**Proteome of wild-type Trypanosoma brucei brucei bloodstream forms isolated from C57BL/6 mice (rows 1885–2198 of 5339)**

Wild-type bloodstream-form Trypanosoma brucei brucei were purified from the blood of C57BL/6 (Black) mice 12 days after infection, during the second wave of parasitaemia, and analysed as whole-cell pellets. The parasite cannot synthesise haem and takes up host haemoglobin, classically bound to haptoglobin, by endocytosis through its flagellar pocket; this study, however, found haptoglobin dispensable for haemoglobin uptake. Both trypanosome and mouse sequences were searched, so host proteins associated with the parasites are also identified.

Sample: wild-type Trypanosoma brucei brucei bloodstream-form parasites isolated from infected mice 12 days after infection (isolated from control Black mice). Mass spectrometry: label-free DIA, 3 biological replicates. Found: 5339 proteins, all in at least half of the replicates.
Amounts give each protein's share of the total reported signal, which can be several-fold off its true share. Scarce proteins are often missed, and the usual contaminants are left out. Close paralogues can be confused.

| gene name | protein name | matched species | amount (ppm) |
| --- | --- | --- | --- |
| Tb927.11.1440 | hypothetical protein, conserved |  | 44 |
| Tb927.5.1780 | hypothetical protein, conserved |  | 44 |
| Tb927.10.5980 | leucine-rich repeat protein (LRRP), putative |  | 44 |
| Tb927.6.2460 | ubiquitin fusion degradation protein 2, putative, ubiquitin conjugation factor E4 B, putative |  | 44 |
| Tb927.11.5840 | Eukaryotic translation initiation factor 1, putative, Protein translation factor SUI1 homolog, putative |  | 44 |
| Tb927.3.1190 | hypothetical protein, conserved |  | 44 |
| Tb927.9.11050 | 4E-interacting protein, putative |  | 44 |
| Tb927.8.8170 | RNA-editing substrate binding complex protein RESC12A |  | 44 |
| Tb927.4.2140 | Component of motile flagella 8 |  | 44 |
| Tb927.6.3780 | E3 ubiquitin-protein ligase, putative |  | 44 |
| Ighv5-16 | Immunoglobulin heavy variable 5-16 | Mus musculus | 44 |
| Tb927.6.1140 | dolichyl-P-Man:GDP-Man5GlcNAc2-PP-dolichyl alpha-1,2-mannosyltransferase, putative |  | 43 |
| Tb927.8.1410 | pre-rrna-processing protein tsr1 homolog |  | 43 |
| Tb927.7.7240 | leucine-rich repeat protein (LRRP), putative |  | 43 |
| Tb927.9.2940 | hypothetical protein, conserved |  | 43 |
| Tb927.4.960 | WD domain, G-beta repeat, putative |  | 43 |
| Tb927.11.10110 | actin-like protein, putative |  | 43 |
| Tb927.7.2310 | DNA primase small subunit, putative |  | 43 |
| Tb11.v5.0326 | retrotransposon hot spot (RHS) protein, putative |  | 43 |
| Tb927.6.4630 | kinetoplastid-specific phospho-protein phosphatase, putative |  | 43 |
| Tb927.11.5890 | Domain of unknown function (DUF4505), putative |  | 43 |
| Tb927.8.1950 | flavin-trafficking protein, putative |  | 43 |
| Tb927.11.4320 | Uncharacterized ACR, COG1678, putative |  | 43 |
| Tb927.10.7200 | TPR repeat, putative |  | 43 |
| Tb927.8.2160 | p-glycoprotein, multidrug resistance protein A |  | 43 |
| Tb927.9.5900 | glutamate dehydrogenase |  | 43 |
| Tb927.7.4190 | zinc finger domain, LSD1 subclass, putative |  | 43 |
| Tb927.11.15430 | U5 small nuclear ribonucleoprotein component, putative |  | 43 |
| Tb927.8.7270 | Endoplasmic Reticulum-Golgi Intermediate Compartment (ERGIC)/Endoplasmic reticulum vesicle transporter, putative |  | 42 |
| Tb927.4.1630 | ribosomal RNA processing protein 6 |  | 42 |
| Tb927.11.6010 | conserved protein, unknown function |  | 42 |
| Tb11.v5.0502 | hypothetical protein, conserved |  | 42 |
| Tb927.6.1810 | Alpha/beta hydrolase family, putative |  | 42 |
| Tb927.7.4470 | hypothetical protein, conserved |  | 42 |
| Igkv12-41 | Immunoglobulin kappa chain variable 12-41 | Mus musculus | 42 |
| Tb927.11.12840 | Domain of unknown function (DUF4486), putative |  | 42 |
| Tb927.10.12130 | Ubiquitin family, putative |  | 42 |
| Tb927.9.11110 | PRP8 protein homologue, U5 snRNA-associated splicing factor |  | 42 |
| Tb927.9.6430 | Rab geranylgeranyl transferase component A, putative |  | 42 |
| Tb927.5.2790 | mitochondrial DNA polymerase beta-PAK |  | 42 |
| Tb927.1.4280 | PDZ domain-containing protein | Trypanosoma brucei | 42 |
| Tb927.5.3710 | Inositol phosphosphingolipids phospholipase C |  | 42 |
| Tb927.3.2210 | KIF-1 binding protein C terminal, putative |  | 42 |
| Tb927.4.2020 | AP-3 complex subunit mu, putative |  | 42 |
| C8b | Complement component C8 beta chain | Mus musculus | 42 |
| Tb927.5.3610 | adaptor complex protein (AP) 3 delta subunit 1, putative |  | 42 |
| Tb927.6.5110 | damage-specific DNA binding protein, putative |  | 42 |
| Tb927.6.3690 | pre-mRNA cleavage complex II Clp1-like, conserved |  | 42 |
| Tb927.9.8200 | Pescadillo N-terminus/BRCA1 C Terminus (BRCT) domain containing protein, putative |  | 42 |
| Tb927.11.8300 | hypothetical protein, conserved |  | 42 |
| Tb927.11.6330 | 6-phosphogluconolactonase |  | 42 |
| Tb927.1.2040 | expression site-associated gene 2 (ESAG2) protein, putative | Trypanosoma brucei | 42 |
| Tb927.11.4000 | hypothetical protein, conserved |  | 42 |
| Tb927.10.13980 | btb/poz domain containing protein, putative |  | 42 |
| Tb927.2.5820 | hypothetical protein, conserved |  | 42 |
| Tb927.11.10370 | glycosyl hydrolase-like protein |  | 42 |
| Tb927.9.8180 | Flagellum attachment zone protein 31 |  | 42 |
| Tb927.11.11940 | protein phosphatase 2A, putative |  | 42 |
| Tb927.10.8200 | Ribosomal protein L1p/L10e family, putative |  | 41 |
| Tb927.9.2600 | hypothetical protein, conserved |  | 41 |
| Igkv16-104 | Immunoglobulin kappa variable 16-104 | Mus musculus | 41 |
| Tb927.11.6420 | hypothetical protein, conserved |  | 41 |
| Tb927.8.8230 | amino acid transporter, putative |  | 41 |
| Tb927.7.6820 | hypothetical protein, conserved |  | 41 |
| Tb927.8.1500 | hypothetical protein, conserved |  | 41 |
| Tb927.4.4210 | ATP-dependent zinc metalloprotease AFG3-like, putative |  | 41 |
| Tb927.10.14560 | TPR repeat, putative |  | 41 |
| Tb927.11.13730 | ornithine decarboxylase |  | 41 |
| Ighv5-15 | Immunoglobulin heavy variable 5-15 |  | 41 |
| Tb927.10.9820 | mitochondrial intermediate peptidase |  | 41 |
| Tb927.11.3860 | hypothetical protein, conserved |  | 41 |
| Tb927.7.7000 | hook complex protein, conserved |  | 41 |
| Tb927.6.4550 | hypothetical protein, conserved |  | 41 |
| Tb927.3.3100 | peptidyl-prolyl cis-trans isomerase NIMA-interacting 4, putative |  | 41 |
| Tb927.4.2760 | Protein of unknown function (DUF3808), putative |  | 41 |
| Tb927.10.14220 | hypothetical protein, conserved |  | 41 |
| Tb927.11.230 | cleavage and polyadenylation specificity factor subunit 2 |  | 41 |
| Tb927.11.6790 | Nucleolar protein 89 |  | 41 |
| Tb927.9.12150 | transport protein particle (TRAPP) subunit, putative |  | 41 |
| Tb927.9.9010 | SAC3/GANP/Nin1/mts3/eIF-3 p25 family, putative |  | 41 |
| Tb927.10.11890 | hypothetical protein, conserved |  | 41 |
| Tb927.1.3910 | Anaphase-promoting complex subunit CDC23 | Trypanosoma brucei | 41 |
| Tb11.v5.0191 | ELMO/CED-12 family, putative |  | 40 |
| Tb927.8.7510 | p-nitrophenylphosphatase, putative |  | 40 |
| Tb927.9.9020 | ribosome-interacting GTPase 2, putative |  | 40 |
| Tb927.9.7230 | ADP-ribosylation factor-like protein, putative |  | 40 |
| Tb11.v5.0295 | retrotransposon hot spot (RHS) protein, putative |  | 40 |
| Csf1r | Macrophage colony-stimulating factor 1 receptor | Mus musculus | 40 |
| Tb927.10.7630 | Importin subunit beta-2, putative, transportin2- like protein |  | 40 |
| Tb927.4.4190 | C2 domain containing protein, putative |  | 40 |
| Tb927.9.11220 | tRNA import complex component, putative, Mitochondrial import inner membrane translocase subunit TIM42 |  | 40 |
| Tb927.11.940 |  |  | 40 |
| Tb927.11.10300 | hypothetical protein, conserved |  | 40 |
| Tb927.6.590 | mitochondrial ATP synthase subunit ATPEG3 |  | 40 |
| Tb927.7.5230 | lanosterol synthase |  | 40 |
| Tb927.11.1450 | 2-oxoglutarate dehydrogenase E1 component, putative |  | 40 |
| Tb927.2.3180 | kinetoplast polyadenylation/uridylation factor 1 |  | 40 |
| Tb927.3.4420 | hypothetical protein, conserved |  | 40 |
| Tb927.8.5720 | tRNA (guanine(37)-N1)-methyltransferase |  | 40 |
| Tb927.6.4340 | small nuclear ribonucleoprotein, putative |  | 40 |
| Tb927.7.3310 | Radial spoke head 1 homolog, putative |  | 40 |
| Ighv1-81 | Immunoglobulin heavy variable 1-81 | Mus musculus | 39 |
| Tb927.9.2050 | membrane protein YIP1, putative |  | 39 |
| Tb927.1.720 | phosphoglycerate kinase |  | 39 |
| Tb927.10.6810 | guanylate kinase, putative |  | 39 |
| Tb927.11.12220 | catalytic subunit of the vacuolar transporter chaperone 4 |  | 39 |
| Tb927.4.2920 | hypothetical protein, conserved |  | 39 |
| Tb07.11L3.90 | zinc finger protein family member, putative |  | 39 |
| Arg1 | Arginase-1 | Mus musculus | 39 |
| Tb11.v5.0261 | adenosine 5'-monophosphoramidase, putative |  | 39 |
| Tb927.10.12100 | RNA-binding protein 7B |  | 39 |
| Tb927.10.12990 | predicted ankyrin repeat family protein |  | 39 |
| Tb927.8.2620 | SUMO-interacting motif-containing protein |  | 39 |
| Tb927.10.9990 | non-canonical purine NTP pyrophosphatase, RdgB/HAM1 family, putative |  | 39 |
| Tb927.10.12660 | pumilio/PUF RNA binding protein 2 |  | 39 |
| P01636 | Ig kappa chain V-V region MOPC 149 | Mus musculus | 39 |
| Tb927.1.4500 | SNARE associated Golgi protein, putative | Trypanosoma brucei | 39 |
| Tb927.10.8110 | Protein of unknown function (DUF2453), putative |  | 39 |
| Tb927.4.2230 | dolichyl-P-Man:GDP-Man1GlcNAc2-PP-dolichyl alpha-1,3-mannosyltransferase, putative |  | 39 |
| Tb927.3.1150 | Conserved hypothetical ATP binding protein, putative |  | 39 |
| Ighv7-4 | Immunoglobulin heavy variable 7-4 |  | 39 |
| Tb927.10.2700 | predicted WD40 repeat protein |  | 39 |
| Ighv8-5 | Immunoglobulin heavy variable V8-5 | Mus musculus | 39 |
| Ighv5-9 | Immunoglobulin heavy variable 5-9 | Mus musculus | 39 |
| C4b | Complement C4-B | Mus musculus | 39 |
| Tb927.8.3310 | Elongator-like Protein 3b |  | 39 |
| Tb927.8.6200 | tubulin folding cofactor D, putative |  | 39 |
| Tb927.11.8090 | protein phosphatase 1, putative |  | 39 |
| Tb927.10.7730 | Domain of unknown function (DUF4496), putative |  | 39 |
| Tb927.10.740 | structural maintenance of chromosome 4, putative |  | 39 |
| Tb927.10.7680 | GTPase activating protein, putative |  | 39 |
| Tb927.11.11280 | hypothetical protein, conserved |  | 39 |
| Tb927.5.860 | Selenoprotein T, putative |  | 39 |
| Tb927.11.14600 | procyclin-associated gene 2-like protein, putative |  | 38 |
| Tb927.8.2040 | Domain of unknown function (DUF1767), putative |  | 38 |
| Tb927.7.6620 | Probable N6-adenine methyltransferase, putative |  | 38 |
| Tb927.11.11430 | cullin 1, putative |  | 38 |
| Tb927.10.2040 | STE group serine/threonine-protein kinase, putative |  | 38 |
| Pkm | Pyruvate kinase PKM | Mus musculus | 38 |
| Tb927.11.14970 | hypothetical protein, conserved |  | 38 |
| Tb11.v5.0564 | protein kinase, putative |  | 38 |
| Tb927.11.15640 | mitochondrial RNA binding complex 1 subunit |  | 38 |
| Tb11.v5.0826 | expression site-associated gene (ESAG) protein, putative |  | 38 |
| Tb927.10.8240 | Cytokinesis initiation factor 4 |  | 38 |
| Tb927.11.10020 | short-chain dehydrogenase, putative |  | 38 |
| Tb927.10.5450 | ISWI complex protein |  | 38 |
| Tb927.10.11330 | EF-hand domain pair, putative |  | 38 |
| Tb11.v5.0153 | BarP protein, putative |  | 38 |
| Tb927.8.8120 | hypothetical protein, conserved |  | 38 |
| Tb927.4.4110 | Clp1 family protein, putative |  | 38 |
| Tb927.6.3050 | Aldehyde dehydrogenase 3, putative |  | 38 |
| Tb11.v5.0291 | cleavage and polyadenylation specificity factor 30 kDa subunit, putative |  | 38 |
| Tb927.11.6600 | conserved protein, unknown function |  | 38 |
| Tb927.6.2270 | AdoMet dependent proline di-methyltransferase, putative |  | 38 |
| Tb927.10.14930 | Zinc finger CCCH domain-containing protein 39 |  | 38 |
| Tb927.11.8310 | class I transcription factor A, subunit 4 |  | 38 |
| Tb927.4.620 | hypothetical protein, conserved |  | 38 |
| Tb927.4.2880 | Nucleoporin NUP225 |  | 38 |
| Ighv3-6 | Ig heavy chain V region 3-6 | Mus musculus | 38 |
| Cfp | Properdin | Mus musculus | 38 |
| Tb927.10.190 | 40S ribosomal protein S6, putative |  | 38 |
| Tb927.10.16190 | procyclic-enriched flagellar receptor adenylate cyclase 2 |  | 38 |
| Tb927.10.1620 | phosphoserine/threonine/tyrosine-binding protein, putative |  | 38 |
| Tb927.3.3360 | acyltransferase, putative |  | 38 |
| Tb927.10.10700 | splicing factor Prp31 |  | 38 |
| Tb927.9.9200 | alpha-1,2-mannosyltransferase, putative |  | 38 |
| Tb927.3.4160 | XPC-binding domain/UBA/TS-N domain containing protein, putative |  | 38 |
| Tb927.7.6670 | hypothetical protein, conserved |  | 37 |
| Tb927.11.10060 | Biotin--acetyl-CoA-carboxylase ligase, putative |  | 37 |
| Tb927.7.7320 | hypothetical protein, conserved |  | 37 |
| Tb927.2.5810 | Holliday-junction resolvase-like of SPT6/SH2 domain containing protein, putative |  | 37 |
| Tb927.1.5110 | expression site-associated gene 11 (ESAG11) protein, putative | Trypanosoma brucei | 37 |
| Tb927.5.1130 | hypothetical protein, conserved |  | 37 |
| Tb927.6.1900 | essential nuclear protein 1, putative |  | 37 |
| Tb927.4.3380 | myosin IB heavy chain, putative |  | 37 |
| Tb11.v5.0631 | pre-mRNA processing factor 4 (PRP4) like/WD domain, G-beta repeat, putative |  | 37 |
| Tb927.8.3700 | hypothetical protein, conserved |  | 37 |
| Tb927.3.2980 | Mitochondrial iron transporter |  | 37 |
| Tb927.10.1860 | hypothetical protein, conserved |  | 37 |
| Tb927.8.4450 | RNA-binding protein, putative |  | 37 |
| Tb927.7.5320 | hypothetical protein, conserved |  | 37 |
| Tb927.10.9440 | NADH dehydrogenase |  | 37 |
| C6 | Complement component C6 | Mus musculus | 37 |
| Tb927.8.5020 | dynein regulatory complex protein 10, putative |  | 37 |
| Tb927.9.5710 | general transcription factor IIB |  | 37 |
| Tb927.9.8190 | microtubule inner protein MC13 |  | 37 |
| Tb11.v5.0152 | ribosomal RNA processing protein 4, putative |  | 37 |
| TAX-1 | Protein TAX-1 | Trypanosoma brucei | 37 |
| Tb927.11.5850 | RNA-binding protein 38, putative |  | 37 |
| Tb927.5.2390 | hypothetical protein, conserved |  | 37 |
| Igkv4-57 | Immunoglobulin kappa variable 4-57 | Mus musculus | 37 |
| Lifr | Leukemia inhibitory factor receptor | Mus musculus | 37 |
| Tb927.9.2760 | EB1-like C-terminal motif containing protein, putative |  | 36 |
| Tb927.11.8270 | WD40 repeat-containing protein |  | 36 |
| Tb927.8.8090 | UDP-Gal or UDP-GlcNAc-dependent glycosyltransferase, putative |  | 36 |
| Tb927.6.5040 | ribosomal protein L15, putative |  | 36 |
| Tb927.1.1710 | transmembrane protein, conserved | Trypanosoma brucei | 36 |
| Tb927.2.2130 | small GTP-binding protein RAB6, putative |  | 36 |
| Tb927.11.10340 | Serine/threonine-protein phosphatase PGAM5, mitochondrial, putative |  | 36 |
| Tb927.11.8880 | tRNA threonylcarbamoyl adenosine modification protein, Sua5/YciO/YrdC/YwlC family, putative |  | 36 |
| Tb927.11.3070 | ribosome assembly protein RRB1, putative |  | 36 |
| Tb927.11.15270 | phosphopantetheine adenylyltransferase, putative |  | 36 |
| Tb927.9.5260 | ERAD-associated E3 ubiquitin-protein ligase HRD1, putative |  | 36 |
| Tb927.11.190 | elongation factor, putative |  | 36 |
| Tb927.8.6050 | hypothetical protein, conserved |  | 36 |
| Tb927.4.670 | conserved protein, unknown function |  | 36 |
| Tb927.9.15260 | ubx domain containing protein, putative |  | 36 |
| Tb927.4.4550 | Purine-Responsive Element Binding Protein 1 |  | 36 |
| Tb927.9.12930 | selenocysteine lyase |  | 36 |
| Tb927.10.5640 | Gem-associated protein 2, putative |  | 36 |
| C8g | Complement component C8 gamma chain | Mus musculus | 36 |
| Tb927.11.16790 | mitogen-activated protein kinase |  | 36 |
| Tb927.7.6570 | Enriched in surface-labeled proteome protein 17 |  | 36 |
| Tb927.8.3680 | kinetoplastid kinetochore protein 4 |  | 36 |
| Tb927.10.14340 | hypothetical protein, conserved |  | 36 |
| Tb927.9.2290 | hypothetical protein, conserved |  | 36 |
| Tb927.9.12170 | leucine-rich repeat protein (LRRP), putative |  | 36 |
| Tb927.8.4320 | hypothetical protein, conserved |  | 36 |
| Tb927.11.7420 | phosphoadenosine phosphosulfate reductase-like protein |  | 36 |
| Tb927.10.1720 | DExD/H RNA helicase Hel66 |  | 36 |
| Tb11.v5.0159 | hypothetical protein, conserved |  | 36 |
| Tb927.11.9050 | p21-C-terminal region-binding protein, putative |  | 36 |
| Tb927.9.1700 | btb/poz domain containing protein, putative |  | 36 |
| Tb927.1.4680 | Kinetochore interacting protein 6 | Trypanosoma brucei | 36 |
| Tb927.7.2450 | SUMO-interacting motif-containing protein |  | 36 |
| Tb927.11.3300 | Spindle assembly abnormal 4 |  | 36 |
| Tb927.11.12640 | PH domain containing protein, putative |  | 36 |
| Tb927.4.4740 | Sphingosine N-acyltransferase, putative |  | 36 |
| Tb927.10.9160 | Cyclin 12, L-type |  | 36 |
| Tb927.6.4760 | T-complex protein 11, putative |  | 36 |
| Tb927.11.15040 | Chaperonin HSP60, mitochondrial |  | 35 |
| Tb927.10.3900 | CAMK/CAMKL family protein kinase, putative |  | 35 |
| P01654 | Ig kappa chain V-III region PC 2880/PC 1229 | Mus musculus | 35 |
| Tb927.8.6330 | WD domain, G-beta repeat/PFU (PLAA family ubiquitin binding), putative |  | 35 |
| Tb927.10.5260 | C2 domain containing protein, putative |  | 35 |
| Tb927.10.3230 | CMGC/MAPK protein kinase, putative |  | 35 |
| Tb927.8.6070 | Trypanosome basal body component protein |  | 35 |
| Tb927.7.2120 | hypothetical protein, conserved |  | 35 |
| Tb927.11.4540 | Nucleoporin NUP48 |  | 35 |
| Tb927.11.16480 | enoyl-CoA hydratase/isomerase family protein, putative |  | 35 |
| Tb10.v4.0039 | Uncharacterized protein | Trypanosoma brucei | 35 |
| Ighv1-39 | Immunoglobulin heavy variable 1-39 | Mus musculus | 35 |
| Tb11.v5.0166 | hypothetical protein, conserved |  | 35 |
| Tb927.7.1580 | Vps52 / Sac2 family, putative |  | 35 |
| Tb927.11.13180 | Present in the outer mitochondrial membrane proteome 10 |  | 35 |
| Tb927.11.3060 | Phosphate transport (Pho88), putative |  | 35 |
| Tb11.v5.0523 | EF-hand domain pair, putative | Trypanosoma brucei | 35 |
| Tb11.v5.0391 | rRNA biogenesis protein, putative | Trypanosoma brucei | 35 |
| Tb927.9.1340 | Myosin-like protein 2 |  | 35 |
| Tb927.10.3330 | DDRGK domain containing protein, putative |  | 35 |
| Ighv2-2 | Immunoglobulin heavy variable 2-2 | Mus musculus | 35 |
| Tb927.7.3970 | hypothetical protein, conserved |  | 35 |
| Tb927.11.15120 | hypothetical protein, conserved |  | 35 |
| Tb927.8.7940 | receptor-type adenylate cyclase GRESAG 4, putative |  | 35 |
| Tb927.7.6600 | Nonvariant coat protein SGM1.7 |  | 35 |
| Tb927.10.8880 | RNA interference factor 4 |  | 35 |
| Tb927.11.5910 | WASH complex subunit 7, N-terminal/WASH complex subunit 7/WASH complex subunit 7, C-terminal, putative |  | 35 |
| Tb927.8.6020 | hypothetical protein, conserved |  | 35 |
| Tb927.10.15590 | macrophage infectivity potentiator, precursor, putative |  | 35 |
| Anxa2 | Annexin A2 | Mus musculus | 35 |
| Tb927.11.370 | repressor activator protein 1 |  | 35 |
| Tb11.v5.0195 | STAG domain containing protein, putative |  | 34 |
| Tb927.9.5460 | Eukaryotic translation initiation factor 4 gamma 2 |  | 34 |
| Tb927.11.11100 | glucosamine 6-phosphate N-acetyltransferase |  | 34 |
| Tb927.4.1600 | AAA domain containing protein, putative |  | 34 |
| Tb927.4.2220 | TPR-repeat-containing chaperone protein DNAJ, putative |  | 34 |
| Tb927.3.2880 | mitochondrial ATP synthase subunit i/j |  | 34 |
| Tb927.4.2700 | Hydroxymethylglutaryl-CoA lyase, mitochondrial, putative |  | 34 |
| Tb927.3.4820 | acyltransferase, putative |  | 34 |
| Tb927.7.2080 | cap guanylyltransferase-methyltransferase 1 |  | 34 |
| Tb927.11.2670 | Nucleoporin NUP59 |  | 34 |
| Crp | C-reactive protein | Mus musculus | 34 |
| Igkv4-72 | Immunoglobulin kappa chain variable 4-72 | Mus musculus | 34 |
| Tb05.5K5.50 | hypothetical protein, conserved |  | 34 |
| Tb927.4.1190 | LicD family, putative |  | 34 |
| Tb927.9.4250 | hypothetical protein, conserved |  | 34 |
| Tb05.5K5.120 | adenylate cyclase | Trypanosoma brucei | 34 |
| Tb11.02.5380 | exosome complex exonuclease RRP44p homologue | Trypanosoma brucei | 34 |
| Tb927.10.6260 | ATP-dependent DEAD/H RNA helicase, putative |  | 34 |
| Tb927.9.13970 | NUFIP body protein 2 |  | 34 |
| Tb927.11.16150 | tubulin binding cofactor A, putative |  | 34 |
| Tb927.11.4280 | Cytoskeleton-associated protein 156 kDa |  | 34 |
| Tb927.9.4080 | Stumpy formation signalling pathway protein, putative |  | 34 |
| Tb927.11.11080 | Nucleoporin NUP149 |  | 34 |
| Tb11.v5.0158 | hypothetical protein, conserved |  | 34 |
| Tb927.10.12720 |  |  | 34 |
| Tb927.2.6080 | hypothetical protein, conserved |  | 34 |
| Tb927.10.7420 | bromodomain factor 2 protein, putative |  | 34 |
| Tb927.3.860 | Acyl carrier protein, mitochondrial |  | 34 |
| Tb927.10.6360 | FAZ-tip-localizing protein required for cytokinesis |  | 34 |
| Tb927.11.16110 | integrin alpha chain protein, putative |  | 34 |
| Tb927.11.14390 | hypothetical protein, conserved |  | 34 |
| Tb11.v5.0831 | kinesin motor domain containing protein, putative |  | 34 |
| Tb927.10.4780 | GPI inositol deacylase precursor |  | 34 |
| Tb927.7.3120 | small nuclear ribonucleoprotein SmD1, SmD-1 like small nuclear ribonucleoprotein |  | 34 |
| Tb927.9.12800 | hypothetical protein, conserved |  | 34 |
| Tb927.10.7940 | methyltransferase, putative |  | 34 |
| Tb927.4.2370 | hypothetical protein, conserved |  | 34 |
| Tb927.7.3500 | Prostaglandin E synthase |  | 34 |
| Tb927.6.1430 | TRAF domain-containing protein |  | 34 |
| Tb927.11.1230 | hypothetical protein, conserved |  | 34 |
| Tb927.1.5200 | expression site-associated gene 1 (ESAG1) protein, putative | Trypanosoma brucei | 34 |
| Tb927.7.4220 | WD domain, G-beta repeat/Dip2/Utp12 Family, putative |  | 33 |
| Tb927.7.990 | chaperone protein DnaJ, putative |  | 33 |
| Tb927.11.13060 | translation-associated element 2, putative |  | 33 |
| Tb927.11.2320 | Hereditary spastic paraplegia protein strumpellin, putative |  | 33 |
| Tb927.11.10130 | hypothetical protein, conserved |  | 33 |
| Tb927.8.7090 | Component of IIS longevity pathway SMK-1, putative |  | 33 |
| Tb927.9.2670 | Engulfment and cell motility domain-containing protein |  | 33 |
| Tb927.10.9450 | invariant surface glycoprotein, putative |  | 33 |
| Tb927.10.970 | Tetratricopeptide repeat, putative |  | 33 |
| Tb927.2.3620 | GTP-binding elongation factor Tu family, putative |  | 33 |
| Tb927.8.5900 | Sedlin, N-terminal conserved region, putative |  | 33 |
| Tb927.1.540 | DNA-directed RNA polymerase III, putative | Trypanosoma brucei | 33 |